PI 16:0_22:6

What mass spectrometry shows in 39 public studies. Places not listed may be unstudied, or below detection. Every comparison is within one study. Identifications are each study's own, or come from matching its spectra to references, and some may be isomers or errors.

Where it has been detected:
  liver (Mus musculus); 5 studies
  blood plasma (Homo sapiens); 3 studies
  HEK293 cells (Homo sapiens); 2 studies
  left ventricle (Homo sapiens); 2 studies
  brain (Mus musculus); 2 studies
  ear skin (Mus musculus); 2 studies
  basal ganglia (Mus musculus); 2 studies
  cerebellum (Mus musculus); 2 studies
  cerebral cortex (Mus musculus); 2 studies
  hippocampus (Mus musculus); 2 studies
  hypothalamus (Mus musculus); 2 studies
  medulla (Mus musculus); 2 studies
  midbrain (Mus musculus); 2 studies
  olfactory bulb (Mus musculus); 2 studies
  pons (Mus musculus); 2 studies
  thalamus (Mus musculus); 2 studies
  17CM98 cells (Canis lupus familiaris); 1 study
  Abram cells (Canis lupus familiaris); 1 study
  Angus cells (Canis lupus familiaris); 1 study
  Bliley cells (Canis lupus familiaris); 1 study
  C2 cells (Canis lupus familiaris); 1 study
  CML10C2 cells (Canis lupus familiaris); 1 study
  CML6M cells (Canis lupus familiaris); 1 study
  CMT12 cells (Canis lupus familiaris); 1 study
  CMT27 cells (Canis lupus familiaris); 1 study
  CTAC cells (Canis lupus familiaris); 1 study
  Cindy-HSA cells (Canis lupus familiaris); 1 study
  D17 cells (Canis lupus familiaris); 1 study
  DH82 cells (Canis lupus familiaris); 1 study
  Den-HSA cells (Canis lupus familiaris); 1 study
  Gracie cells (Canis lupus familiaris); 1 study
  HMPOS cells (Canis lupus familiaris); 1 study
  Jones cells (Canis lupus familiaris); 1 study
  Kinsey cells (Canis lupus familiaris); 1 study
  McKinley cells (Canis lupus familiaris); 1 study
  Moresco cells (Canis lupus familiaris); 1 study
  Nike cells (Canis lupus familiaris); 1 study
  OS24 cells (Canis lupus familiaris); 1 study
  OSA8 cells (Canis lupus familiaris); 1 study
  PARKS cells (Canis lupus familiaris); 1 study
  SB cells (Canis lupus familiaris); 1 study
  STSA-1 cells (Canis lupus familiaris); 1 study
  Tyler1 cells (Canis lupus familiaris); 1 study
  Tyler2 cells (Canis lupus familiaris); 1 study
  Yamane cells (Canis lupus familiaris); 1 study
  skeletal muscle (Danio rerio); 1 study
  dried blood spots (Homo sapiens); 1 study
  blood serum (Homo sapiens); 1 study
  A549 cells (Homo sapiens); 1 study
  A549 cells (Homo sapiens with Rickettsia parkeri); 1 study
  hippocampus (Homo sapiens); 1 study
  MDA-MB-231 cells (Homo sapiens); 1 study
  aortic valve (Homo sapiens); 1 study
  MIA PaCa-2 cells (Homo sapiens); 1 study
  HAP1 cells (Homo sapiens); 1 study
  Hep3B cells (Homo sapiens); 1 study
  dorsolateral prefrontal cortex (Homo sapiens); 1 study
  microglia (Homo sapiens); 1 study
  liver (Macaca fascicularis); 1 study
  blood serum (Macaca fascicularis); 1 study
  hepatic portal vein serum (Macaca fascicularis); 1 study
  brain (Mesocricetus auratus); 1 study
  heart (Mus musculus); 1 study
  eye (Mus musculus); 1 study
  kidney (Mus musculus); 1 study
  skeletal muscle (Mus musculus); 1 study
  small intestine (Mus musculus); 1 study
  testis (Mus musculus); 1 study
  lung airways (Mus musculus); 1 study
  lung (Mus musculus); 1 study
  lung (Mus musculus with Mycobacterium tuberculosis); 1 study
  KPC cells (Mus musculus); 1 study
  white adipose tissue (Mus musculus); 1 study
  liver tumor (Mus musculus); 1 study
  CD8+ T cells (Mus musculus); 1 study
  microglia (Mus musculus); 1 study
  bone marrow-derived macrophages (Mus musculus); 1 study
  cortex (Mus musculus); 1 study
  blood plasma (Rattus norvegicus); 1 study
  kidney (Rattus norvegicus); 1 study
  lung (Rattus norvegicus); 1 study
  liver (Rattus norvegicus); 1 study

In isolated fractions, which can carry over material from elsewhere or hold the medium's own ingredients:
  heart, mitochondria (Mus musculus); 1 study

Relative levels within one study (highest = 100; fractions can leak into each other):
  Mus musculus: olfactory bulb 100, medulla 78, pons 73, midbrain 59, down to basal ganglia 26

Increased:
  tricuspid aortic valve tissue from female patients with fibro-calcific aortic valve disease | fibrotic vs mildly diseased section | 1.8-fold (n=6)
  tricuspid aortic valve tissue from female patients with fibro-calcific aortic valve disease | calcific vs mildly diseased section | 2-fold (n=6)
  bicuspid aortic valve tissue from female patients with fibro-calcific aortic valve disease | fibrotic vs mildly diseased section | 2-fold (n=4)
  bone marrow-derived macrophages from mice | LPS plus IFNγ vs untreated | 1.9-fold (n=4)
  human HCT 116 colon carcinoma cells | outer layer of 3D spheroid vs 2D monolayer | 2.2-fold (n=4)
  lung of adult female BALB/c mice | 4 weeks after Mycobacterium tuberculosis infection vs uninfected | 2-fold (n=6)
  lung of adult female BALB/c mice | 12 weeks after Mycobacterium tuberculosis infection vs uninfected | 2.6-fold (n=5)
  human MDA-MB-231 breast cancer cells | Zeb1 stable knockdown vs shCtrl control | 4.5-fold (n=9)

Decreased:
  ear skin of mice at 4 weeks of age | Spade vs wild type at 4 weeks | 1.7-fold (n=3)
  human Hep3B cells expressing wild-type PNPLA3 | oleic acid (24 h) vs basal medium, in wild-type PNPLA3 cells | 4.3-fold (n=12)
  human Hep3B cells expressing PNPLA3(I148M) | oleic acid (24 h) vs basal medium, in PNPLA3(I148M) cells | 4-fold (n=12)
  liver of adult male mice | chronic 10% CCl4 vs olive oil control | 2.3-fold (n=6)
  liver of adult male mice | acute 1% CCl4 vs olive oil control | 2.3-fold (n=6)
  liver of adult male mice | acute 5% CCl4 vs olive oil control | 1.7-fold (n=6)

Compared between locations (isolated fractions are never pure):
  brain regions of 92-week-old wild-type C57BL/6N mice | hippocampus vs cerebral cortex | 1.7-fold lower (n=16)
  brain regions of 92-week-old wild-type C57BL/6N mice | olfactory bulb vs cerebral cortex | 2.1-fold higher (n=15)